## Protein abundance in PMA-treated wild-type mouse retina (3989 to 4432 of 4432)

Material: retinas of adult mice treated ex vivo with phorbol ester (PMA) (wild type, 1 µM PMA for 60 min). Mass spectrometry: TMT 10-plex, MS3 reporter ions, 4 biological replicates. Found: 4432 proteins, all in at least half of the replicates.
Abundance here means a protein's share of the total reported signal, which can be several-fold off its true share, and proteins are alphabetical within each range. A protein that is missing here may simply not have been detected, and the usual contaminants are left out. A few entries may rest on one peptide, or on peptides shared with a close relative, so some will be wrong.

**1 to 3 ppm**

| Gene | Protein name |
| --- | --- |
| Aacs | Acetoacetyl-CoA synthetase |
| Aatf | Protein AATF |
| Abcb1b | ATP-dependent translocase ABCB1 |
| Abhd6 | Monoacylglycerol lipase ABHD6 |
| Ache | Acetylcholinesterase |
| Ackr2 | Atypical chemokine receptor 2 |
| Adcy5 | Adenylate cyclase type 5 |
| Agps | Alkyldihydroxyacetonephosphate synthase, peroxisomal |
| Aida | Axin interactor, dorsalization-associated protein |
| Anks1b | Ankyrin repeat and sterile alpha motif domain-containing protein 1B |
| Ap1s1 | AP-1 complex subunit sigma-1A |
| Apba1 | Amyloid-beta A4 precursor protein-binding family A member 1 |
| Apc2 | Adenomatous polyposis coli protein 2 |
| Aplf | Aprataxin and PNK-like factor |
| Arfgef3 | Brefeldin A-inhibited guanine nucleotide-exchange protein 3 |
| Arhgef17 | Rho guanine nucleotide exchange factor 17 |
| Arhgef18 | Rho guanine nucleotide exchange factor 18 |
| Arhgef9 | Rho guanine nucleotide exchange factor 9 |
| Arl4d | ADP-ribosylation factor-like protein 4D |
| Asah1 | Acid ceramidase |
| Asb13 | Ankyrin repeat and SOCS box protein 13 |
| Ascc1 | Activating signal cointegrator 1 complex subunit 1 |
| Atg3 | Ubiquitin-like-conjugating enzyme ATG3 |
| Atxn1 | Ataxin-1 |
| B1ARW8 | Uncharacterized protein C1orf122 homolog |
| B3galt6 | Beta-1,3-galactosyltransferase 6 |
| Babam1 | BRISC and BRCA1-A complex member 1 |
| Bbs9 | Protein PTHB1 |
| Bcl10 | B-cell lymphoma/leukemia 10 |
| Bmpr2 | Bone morphogenetic protein receptor type-2 |
| Btc | Probetacellulin |
| Bzw2 | eIF5-mimic protein 1 |
| Cacnb4 | Voltage-dependent L-type calcium channel subunit beta-4 |
| Cacng2 | Voltage-dependent calcium channel gamma-2 subunit |
| Card19 | Caspase recruitment domain-containing protein 19 |
| Carmil1 | F-actin-uncapping protein LRRC16A |
| Cars2 | Probable cysteine--tRNA ligase, mitochondrial |
| Casp3 | Caspase-3 |
| Ccdc28b | Coiled-coil domain-containing protein 28B |
| Ccdc88a | Girdin |
| Cd9 | CD9 antigen |
| Cda | Cytidine deaminase |
| Cdan1 | Codanin-1 |
| Cdc42ep1 | Cdc42 effector protein 1 |
| Cdh4 | Cadherin-4 |
| Cdh6 | Cadherin-6 |
| Cdr2l | Cerebellar degeneration-related protein 2-like |
| Cep68 | Centrosomal protein of 68 kDa |
| Cfap298 | Cilia- and flagella-associated protein 298 |
| Chkb | Choline/ethanolamine kinase |
| Chmp4c | Charged multivesicular body protein 4c |
| Clcn7 | H(+)/Cl(-) exchange transporter 7 |
| COA4 | Cytochrome c oxidase assembly factor 4 homolog, mitochondrial |
| Cog2 | Conserved oligomeric Golgi complex subunit 2 |
| Cope | Coatomer subunit epsilon |
| Copg1 | Coatomer subunit gamma-1 |
| Copg2 | Coatomer subunit gamma-2 |
| Cox16 | Cytochrome c oxidase assembly protein COX16 homolog, mitochondrial |
| Cpne2 | Copine-2 |
| Cpsf1 | Cleavage and polyadenylation specificity factor subunit 1 |
| Cpsf4 | Cleavage and polyadenylation specificity factor subunit 4 |
| Crb2 | Protein crumbs homolog 2 |
| Creld2 | Protein disulfide isomerase Creld2 |
| Cthrc1 | Collagen triple helix repeat-containing protein 1 |
| Ctps2 | CTP synthase 2 |
| Cul7 | Cullin-7 |
| Cyrib | CYFIP-related Rac1 interactor B |
| Cyth3 | Cytohesin-3 |
| Dact3 | Dapper homolog 3 |
| Dbp | D site-binding protein |
| Dctpp1 | dCTP pyrophosphatase 1 |
| Ddx10 | Probable ATP-dependent RNA helicase DDX10 |
| Dennd1a | DENN domain-containing protein 1A |
| Dnal4 | Dynein axonemal light chain 4 |
| Dpy19l3 | Protein C-mannosyl-transferase DPY19L3 |
| Dpyd | Dihydropyrimidine dehydrogenase [NADP(+)] |
| Drap1 | Dr1-associated corepressor |
| Dtnb | Dystrobrevin beta |
| Dvl2 | Segment polarity protein dishevelled homolog DVL-2 |
| Ehd1 | EH domain-containing protein 1 |
| Ehd3 | EH domain-containing protein 3 |
| Ehd4 | EH domain-containing protein 4 |
| Esrrg | Estrogen-related receptor gamma |
| Etnppl | Ethanolamine-phosphate phospho-lyase |
| Exoc6b | Exocyst complex component 6B |
| Exosc3 | Exosome complex component RRP40 |
| Fam177a1 | Protein FAM177A1 |
| Fam241b | Protein FAM241B |
| Fcho2 | F-BAR domain only protein 2 |
| Fkbp11 | Peptidyl-prolyl cis-trans isomerase FKBP11 |
| Fxyd1 | Phospholemman |
| Gab2 | GRB2-associated-binding protein 2 |
| Gale | UDP-glucose 4-epimerase |
| Galm | Galactose mutarotase |
| Gas7 | Growth arrest-specific protein 7 |
| Gdap1 | Ganglioside-induced differentiation-associated protein 1 |
| Gdap2 | Ganglioside-induced differentiation-associated protein 2 |
| Gfpt1 | Glutamine--fructose-6-phosphate aminotransferase [isomerizing] 1 |
| Ggct | Gamma-glutamylcyclotransferase |
| Glrx3 | Glutaredoxin-3 |
| Gna12 | Guanine nucleotide-binding protein subunit alpha-12 |
| Golga3 | Golgin subfamily A member 3 |
| Gpatch1 | G patch domain-containing protein 1 |
| Gpbp1 | Vasculin |
| Gramd4 | GRAM domain-containing protein 4 |
| Grin2a | Glutamate receptor ionotropic, NMDA 2A |
| Grm1 | Metabotropic glutamate receptor 1 |
| Grm6 | Metabotropic glutamate receptor 6 |
| Haghl | Hydroxyacylglutathione hydrolase-like protein |
| Hpcal4 | Hippocalcin-like protein 4 |
| Htt | Huntingtin |
| Iba57 | Iron-sulfur cluster assembly factor IBA57, mitochondrial |
| Icam5 | Intercellular adhesion molecule 5 |
| Ift20 | Intraflagellar transport protein 20 homolog |
| Ildr2 | Immunoglobulin-like domain-containing receptor 2 |
| Imp4 | U3 small nucleolar ribonucleoprotein protein IMP4 |
| Inpp4b | Type II inositol 3,4-bisphosphate 4-phosphatase |
| Insm1 | Insulinoma-associated protein 1 |
| Itih3 | Inter-alpha-trypsin inhibitor heavy chain H3 |
| Jarid2 | Protein Jumonji |
| Kat6a | Histone acetyltransferase KAT6A |
| Kcnab2 | Voltage-gated potassium channel subunit beta-2 |
| Kcnb2 | Potassium voltage-gated channel subfamily B member 2 |
| Kcnc1 | Voltage-gated potassium channel KCNC1 |
| Kdm1b | Lysine-specific histone demethylase 1B |
| Kif22 | Kinesin-like protein KIF22 |
| Kifap3 | Kinesin-associated protein 3 |
| Kirrel1 | Kin of IRRE-like protein 1 |
| Klf12 | Krueppel-like factor 12 |
| Klhl29 | Kelch-like protein 29 |
| L2hgdh | L-2-hydroxyglutarate dehydrogenase, mitochondrial |
| Lancl2 | LanC-like protein 2 |
| Lingo1 | Leucine-rich repeat and immunoglobulin-like domain-containing nogo receptor-interacting protein 1 |
| Lmtk2 | Serine/threonine-protein kinase LMTK2 |
| Lrp4 | Low-density lipoprotein receptor-related protein 4 |
| Lrpprc | Leucine-rich PPR motif-containing protein, mitochondrial |
| Lrrc20 | Leucine-rich repeat-containing protein 20 |
| Lyrm7 | Complex III assembly factor LYRM7 |
| Lyst | Lysosomal-trafficking regulator |
| Lzts3 | Leucine zipper putative tumor suppressor 3 |
| Magi2 | Membrane-associated guanylate kinase, WW and PDZ domain-containing protein 2 |
| Maob | Amine oxidase [flavin-containing] B |
| Map1lc3b | Microtubule-associated protein 1 light chain 3 beta |
| Map3k7 | Mitogen-activated protein kinase kinase kinase 7 |
| Map4k5 | Mitogen-activated protein kinase kinase kinase kinase 5 |
| Map6d1 | MAP6 domain-containing protein 1 |
| Mboat7 | Membrane-bound acylglycerophosphatidylinositol O-acyltransferase MBOAT7 |
| Mdga1 | MAM domain-containing glycosylphosphatidylinositol anchor protein 1 |
| Med20 | Mediator of RNA polymerase II transcription subunit 20 |
| Med26 | Mediator of RNA polymerase II transcription subunit 26 |
| Micall1 | MICAL-like protein 1 |
| Mios | GATOR2 complex protein MIOS |
| Mms19 | MMS19 nucleotide excision repair protein homolog |
| Mphosph8 | M-phase phosphoprotein 8 |
| Mrpl45 | Large ribosomal subunit protein mL45 |
| Mrpl52 | Large ribosomal subunit protein mL52 |
| Mrpl9 | Large ribosomal subunit protein bL9m |
| Mtfr1 | Mitochondrial fission regulator 1 |
| Mtmr1 | Phosphatidylinositol-3-phosphate phosphatase MTMR1 |
| Mtnd4 | NADH-ubiquinone oxidoreductase chain 4 |
| Mtss1 | Protein MTSS 1 |
| Mtus1 | Microtubule-associated tumor suppressor 1 homolog |
| Mydgf | Myeloid-derived growth factor |
| Myl6b | Myosin light chain 6B |
| Naa35 | N-alpha-acetyltransferase 35, NatC auxiliary subunit |
| Naa38 | N-alpha-acetyltransferase 38, NatC auxiliary subunit |
| Nacc1 | Nucleus accumbens-associated protein 1 |
| Nat10 | RNA cytidine acetyltransferase |
| Nde1 | Nuclear distribution protein nudE homolog 1 |
| Ndufa11 | NADH dehydrogenase [ubiquinone] 1 alpha subcomplex subunit 11 |
| Ndufaf7 | Protein arginine methyltransferase NDUFAF7, mitochondrial |
| Nf1 | Neurofibromin |
| Nfatc2ip | NFATC2-interacting protein |
| Nfu1 | NFU1 iron-sulfur cluster scaffold homolog, mitochondrial |
| Nid2 | Nidogen-2 |
| Nif3l1 | NIF3-like protein 1 |
| Nlgn4l | Neuroligin 4-like |
| Nlrp12 | NACHT, LRR and PYD domains-containing protein 12 |
| Nod1 | Nucleotide-binding oligomerization domain-containing protein 1 |
| Nom1 | Nucleolar MIF4G domain-containing protein 1 |
| Nop14 | Nucleolar protein 14 |
| Nrdc | Nardilysin |
| Nsd1 | Histone-lysine N-methyltransferase, H3 lysine-36 specific |
| Nudt5 | ADP-sugar pyrophosphatase |
| Numb | Protein numb homolog |
| Numbl | Numb-like protein |
| Nup155 | Nuclear pore complex protein Nup155 |
| Nup210 | Nuclear pore membrane glycoprotein 210 |
| Ociad2 | OCIA domain-containing protein 2 |
| Odf2 | Outer dense fiber protein 2 |
| Otud5 | OTU domain-containing protein 5 |
| Otud7a | OTU domain-containing protein 7A |
| Padi2 | Protein-arginine deiminase type-2 |
| Pag1 | Phosphoprotein associated with glycosphingolipid-enriched microdomains 1 |
| Pak4 | Serine/threonine-protein kinase PAK 4 |
| Palmd | Palmdelphin |
| Patl1 | Protein PAT1 homolog 1 |
| Paxbp1 | PAX3- and PAX7-binding protein 1 |
| Pcbd2 | Pterin-4-alpha-carbinolamine dehydratase 2 |
| Pck2 | Phosphoenolpyruvate carboxykinase [GTP], mitochondrial |
| Pdcd4 | Programmed cell death protein 4 |
| Pgm2 | Phosphopentomutase |
| Pias2 | E3 SUMO-protein ligase PIAS2 |
| Pip4k2a | Phosphatidylinositol 5-phosphate 4-kinase type-2 alpha |
| Pitrm1 | Presequence protease, mitochondrial |
| Plch1 | 1-phosphatidylinositol 4,5-bisphosphate phosphodiesterase eta-1 |
| Plcl1 | Inactive phospholipase C-like protein 1 |
| Plgrkt | Plasminogen receptor (KT) |
| Polr1h | DNA-directed RNA polymerase I subunit RPA12 |
| Polr2d | DNA-directed RNA polymerase II subunit RPB4 |
| Pomp | Proteasome maturation protein |
| Ppp4r3b | Serine/threonine-protein phosphatase 4 regulatory subunit 3B |
| Ppt2 | Lysosomal thioesterase PPT2 |
| Ppwd1 | Peptidylprolyl isomerase domain and WD repeat-containing protein 1 |
| Prdm10 | PR domain zinc finger protein 10 |
| Prdm13 | PR domain zinc finger protein 13 |
| Prrt1 | Proline-rich transmembrane protein 1 |
| Prrt3 | Proline-rich transmembrane protein 3 |
| Prune1 | Exopolyphosphatase PRUNE1 |
| Psd3 | PH and SEC7 domain-containing protein 3 |
| Ptpn2 | Tyrosine-protein phosphatase non-receptor type 2 |
| Pzp | Pregnancy zone protein |
| Q9QXA1 |  |
| Qrich1 | Transcriptional regulator QRICH1 |
| Rac3 | Ras-related C3 botulinum toxin substrate 3 |
| Rack1 | Small ribosomal subunit protein RACK1 |
| Ralbp1 | RalA-binding protein 1 |
| Ranbp9 | Ran-binding protein 9 |
| Rasip1 | Ras-interacting protein 1 |
| Reps2 | RalBP1-associated Eps domain-containing protein 2 |
| Rgs12 | Regulator of G-protein signaling 12 |
| Rhpn2 | Rhophilin-2 |
| Rims4 | Regulating synaptic membrane exocytosis protein 4 |
| Rita1 | RBPJ-interacting and tubulin-associated protein 1 |
| Rpl22l1 | Ribosomal protein eL22-like 1 |
| Rpl7l1 | Large ribosomal subunit protein uL30-like 1 |
| Rpn2 | Dolichyl-diphosphooligosaccharide--protein glycosyltransferase subunit 2 |
| Rpp21 | Ribonuclease P protein subunit p21 |
| Rps6kc1 | Ribosomal protein S6 kinase delta-1 |
| Rpusd2 | Pseudouridylate synthase RPUSD2 |
| Rsl24d1 | Probable ribosome biogenesis protein RLP24 |
| Sash1 | SAM and SH3 domain-containing protein 1 |
| Scarb2 | Lysosome membrane protein 2 |
| Scarf2 | Scavenger receptor class F member 2 |
| Scfd1 | Sec1 family domain-containing protein 1 |
| Scrn3 | Secernin-3 |
| Sema4g | Semaphorin-4G |
| Senp3 | Sentrin-specific protease 3 |
| Serpina1b | Alpha-1-antitrypsin 1-2 |
| Serpinc1 | Antithrombin-III |
| Setd1b | Histone-lysine N-methyltransferase SETD1B |
| Sf3b4 | Splicing factor 3B subunit 4 |
| Sft2d3 | Vesicle transport protein SFT2C |
| Sgk1 | Serine/threonine-protein kinase Sgk1 |
| Sh3rf1 | E3 ubiquitin-protein ligase SH3RF1 |
| Shroom3 | Protein Shroom3 |
| Sirt1 | NAD-dependent protein deacetylase sirtuin-1 |
| Slc20a2 | Sodium-dependent phosphate transporter 2 |
| Slc4a3 | Anion exchange protein 3 |
| Slc6a13 | Sodium- and chloride-dependent GABA transporter 2 |
| Slc6a17 | Sodium-dependent neutral amino acid transporter SLC6A17 |
| Slit2 | Slit homolog 2 protein |
| Slitrk2 | SLIT and NTRK-like protein 2 |
| Smn1 | Survival motor neuron protein |
| Sorcs2 | VPS10 domain-containing receptor SorCS2 |
| Sp6 | Transcription factor Sp6 |
| Sparcl1 | SPARC-like protein 1 |
| Spata7 | Spermatogenesis-associated protein 7 homolog |
| Srm | Spermidine synthase |
| Srxn1 | Sulfiredoxin-1 |
| Stambp | STAM-binding protein |
| Stard7 | StAR-related lipid transfer protein 7, mitochondrial |
| Strn | Striatin |
| Stt3a | Dolichyl-diphosphooligosaccharide--protein glycosyltransferase subunit STT3A |
| Suds3 | Sin3 histone deacetylase corepressor complex component SDS3 |
| Susd3 | Sushi domain-containing protein 3 |
| Syt7 | Synaptotagmin-7 |
| Tacc2 | Transforming acidic coiled-coil-containing protein 2 |
| Taf1 | Transcription initiation factor TFIID subunit 1 |
| Taf7 | Transcription initiation factor TFIID subunit 7 |
| Taf8 | Transcription initiation factor TFIID subunit 8 |
| Tbcd | Tubulin-specific chaperone D |
| Tcea3 | Transcription elongation factor A protein 3 |
| Tecpr1 | Tectonin beta-propeller repeat-containing protein 1 |
| Thoc3 | THO complex subunit 3 |
| Tigd2 | Tigger transposable element-derived protein 2 |
| Timm50 | Mitochondrial import inner membrane translocase subunit TIM50 |
| Tmem205 | Transmembrane protein 205 |
| Tmem43 | Transmembrane protein 43 |
| Tmf1 | TATA element modulatory factor |
| Tmod1 | Tropomodulin-1 |
| Tnip2 | TNFAIP3-interacting protein 2 |
| Tnrc6c | Trinucleotide repeat-containing gene 6C protein |
| Tomm40 | Mitochondrial import receptor subunit TOM40 homolog |
| Trio | Triple functional domain protein |
| Trpm7 | Transient receptor potential cation channel subfamily M member 7 |
| Tsc1 | Hamartin |
| Uba5 | Ubiquitin-like modifier-activating enzyme 5 |
| Uros | Uroporphyrinogen-III synthase |
| Utp14a | U3 small nucleolar RNA-associated protein 14 homolog A |
| Vac14 | Protein VAC14 homolog |
| Vkorc1 | Vitamin K epoxide reductase complex subunit 1 |
| Vps26b | Vacuolar protein sorting-associated protein 26B |
| Vps35 | Vacuolar protein sorting-associated protein 35 |
| Vps9d1 | VPS9 domain-containing protein 1 |
| Vsig10l | V-set and immunoglobulin domain-containing protein 10-like |
| Vwa8 | von Willebrand factor A domain-containing protein 8 |
| Vwc2 | Brorin |
| Wdr43 | WD repeat-containing protein 43 |
| Wdr54 | WD repeat-containing protein 54 |
| Wwp1 | NEDD4-like E3 ubiquitin-protein ligase WWP1 |
| Xiap | E3 ubiquitin-protein ligase XIAP |
| Xpo1 | Exportin-1 |
| Zcchc17 | Zinc finger CCHC domain-containing protein 17 |
| Zfpl1 | Zinc finger protein-like 1 |
| Zhx2 | Zinc fingers and homeoboxes protein 2 |
| Zmym2 | Zinc finger MYM-type protein 2 |
| Zmym4 | Zinc finger MYM-type protein 4 |
| Zmym5 | Zinc finger MYM-type protein 5 |
| Znf106 | Zinc finger protein 106 |
| Znf146 | Zinc finger protein OZF |
| Znf280c | Zinc finger protein 280C |
| Znf280d | Zinc finger protein 280D |
| Znf521 | Zinc finger protein 521 |
| Znf652 | Zinc finger protein 652 |
| Znf668 | Zinc finger protein 668 |
| Zzef1 | Zinc finger ZZ-type and EF-hand domain-containing protein 1 |

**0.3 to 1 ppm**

| Gene name | Name |
| --- | --- |
| Abcg2 | Broad substrate specificity ATP-binding cassette transporter ABCG2 |
| Acadvl | Very long-chain specific acyl-CoA dehydrogenase, mitochondrial |
| Acox1 | Peroxisomal acyl-coenzyme A oxidase 1 |
| Acsf2 | Medium-chain acyl-CoA ligase ACSF2, mitochondrial |
| Actr3b | Actin-related protein 3B |
| Akt2 | RAC-beta serine/threonine-protein kinase |
| Alyref2 | Aly/REF export factor 2 |
| Amigo2 | Amphoterin-induced protein 2 |
| Arap1 | Arf-GAP with Rho-GAP domain, ANK repeat and PH domain-containing protein 1 |
| Arl6ip6 | ADP-ribosylation factor-like protein 6-interacting protein 6 |
| Armcx2 | Armadillo repeat-containing X-linked protein 2 |
| Atp5mk | ATP synthase F(0) complex subunit k, mitochondrial |
| Atp8a2 | Phospholipid-transporting ATPase IB |
| Bcl2l2 | Bcl-2-like protein 2 |
| Bub1b | Mitotic checkpoint serine/threonine-protein kinase BUB1 beta |
| Cacfd1 | Calcium channel flower homolog |
| Cdr2 | Cerebellar degeneration-related protein 2 |
| Cetn4 | Centrin-4 |
| Cryba4 | Beta-crystallin A4 |
| Cttnbp2nl | CTTNBP2 N-terminal-like protein |
| Ctu1 | Cytoplasmic tRNA 2-thiolation protein 1 |
| Cwf19l1 | CWF19-like protein 1 |
| Dbr1 | Lariat debranching enzyme |
| Ddx50 | ATP-dependent RNA helicase DDX50 |
| Ddx54 | ATP-dependent RNA helicase DDX54 |
| Dennd4b | DENN domain-containing protein 4B |
| Dkk3 | Dickkopf-related protein 3 |
| Dlgap2 | Disks large-associated protein 2 |
| Emc1 | ER membrane protein complex subunit 1 |
| Exoc3 | Exocyst complex component 3 |
| Fah | Fumarylacetoacetase |
| Fbxo41 | F-box only protein 41 |
| Fbxo6 | F-box only protein 6 |
| Fiz1 | Flt3-interacting zinc finger protein 1 |
| Frat1 | Proto-oncogene FRAT1 |
| Gemin2 | Gem-associated protein 2 |
| Gpat4 | Glycerol-3-phosphate acyltransferase 4 |
| Gpr107 | Protein GPR107 |
| Gpr37 | Prosaposin receptor GPR37 |
| Hid1 | Protein HID1 |
| Hpcal1 | Hippocalcin-like protein 1 |
| Itga3 | Integrin alpha-3 |
| Itsn2 | Intersectin-2 |
| Kcnc2 | Voltage-gated potassium channel KCNC2 |
| Kcnj10 | ATP-sensitive inward rectifier potassium channel 10 |
| Lhpp | Phospholysine phosphohistidine inorganic pyrophosphate phosphatase |
| Lsm3 | U6 snRNA-associated Sm-like protein LSm3 |
| Lss | Lanosterol synthase |
| Mageh1 | Melanoma-associated antigen H1 |
| Med9 | Mediator of RNA polymerase II transcription subunit 9 |
| Mef2a | Myocyte-specific enhancer factor 2A |
| Mib1 | E3 ubiquitin-protein ligase MIB1 |
| Mrpl55 | Large ribosomal subunit protein mL55 |
| Msh2 | DNA mismatch repair protein Msh2 |
| Msra | Mitochondrial peptide methionine sulfoxide reductase |
| Msrb3 | Methionine-R-sulfoxide reductase B3, mitochondrial |
| Ncbp1 | Nuclear cap-binding protein subunit 1 |
| Nedd1 | Protein NEDD1 |
| Nisch | Nischarin |
| Nlrx1 | NLR family member X1 |
| Nup133 | Nuclear pore complex protein Nup133 |
| Olfm1 | Noelin |
| Pard3 | Partitioning defective 3 homolog |
| Pdxdc1 | Pyridoxal-dependent decarboxylase domain-containing protein 1 |
| Pi4kb | Phosphatidylinositol 4-kinase beta |
| Plpp6 | Polyisoprenoid diphosphate/phosphate phosphohydrolase PLPP6 |
| Ppm1e | Protein phosphatase 1E |
| Ppm1n | Probable protein phosphatase 1N |
| Ppp1r37 | Protein phosphatase 1 regulatory subunit 37 |
| Psd | PH and SEC7 domain-containing protein 1 |
| Psmb2 | Proteasome subunit beta type-2 |
| Rab3gap2 | Rab3 GTPase-activating protein non-catalytic subunit |
| Radil | Ras-associating and dilute domain-containing protein |
| Rasa3 | Ras GTPase-activating protein 3 |
| Rbck1 | RanBP-type and C3HC4-type zinc finger-containing protein 1 |
| Rbfox2 | RNA binding protein fox-1 homolog 2 |
| Rpa1 | Replication protein A 70 kDa DNA-binding subunit |
| Rpf1 | Ribosome production factor 1 |
| Rps15 | Small ribosomal subunit protein uS19 |
| Rps6ka1 | Ribosomal protein S6 kinase alpha-1 |
| Rundc3a | RUN domain-containing protein 3A |
| Sars2 | Serine--tRNA ligase, mitochondrial |
| Scrn2 | Secernin-2 |
| Sdad1 | Protein SDA1 homolog |
| Sec23a | Protein transport protein Sec23A |
| Sepsecs | O-phosphoseryl-tRNA(Sec) selenium transferase |
| Serpina1e | Alpha-1-antitrypsin 1-5 |
| Sfrp1 | Secreted frizzled-related protein 1 |
| Slc34a2 | Sodium-dependent phosphate transport protein 2B |
| Snx4 | Sorting nexin-4 |
| Stag1 | Cohesin subunit SA-1 |
| Stim2 | Stromal interaction molecule 2 |
| Syt9 | Synaptotagmin-9 |
| Timmdc1 | Complex I assembly factor TIMMDC1, mitochondrial |
| Tmem120a | Transmembrane protein 120A |
| Trim67 | Tripartite motif-containing protein 67 |
| Tubg1 | Tubulin gamma-1 chain |
| Tut7 | Terminal uridylyltransferase 7 |
| Usp9x | Ubiquitin carboxyl-terminal hydrolase 9X |
| Vps33a | Vacuolar protein sorting-associated protein 33A |
| Wdr44 | WD repeat-containing protein 44 |
| Xxylt1 | Xyloside xylosyltransferase 1 |
| Yeats4 | YEATS domain-containing protein 4 |
| Zfyve21 | Zinc finger FYVE domain-containing protein 21 |
| Znf574 | Zinc finger protein 574 |

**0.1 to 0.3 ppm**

| Gene name | Protein |
| --- | --- |
| Agtpbp1 | Cytosolic carboxypeptidase 1 |
| Arhgap12 | Rho GTPase-activating protein 12 |
| Cdc37l1 | Hsp90 co-chaperone Cdc37-like 1 |
| Hmgcs1 | Hydroxymethylglutaryl-CoA synthase, cytoplasmic |
| Pja2 | E3 ubiquitin-protein ligase Praja-2 |
| Psmd14 | 26S proteasome non-ATPase regulatory subunit 14 |
| Pygl | Glycogen phosphorylase, liver form |
| Sde2 | Splicing regulator SDE2 |
| Smpd2 | Sphingomyelin phosphodiesterase 2 |
| Wfs1 | Wolframin |

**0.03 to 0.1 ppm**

| Gene | Name |
| --- | --- |
| Plxnb1 | Plexin-B1 |
| Unc119b | Protein unc-119 homolog B |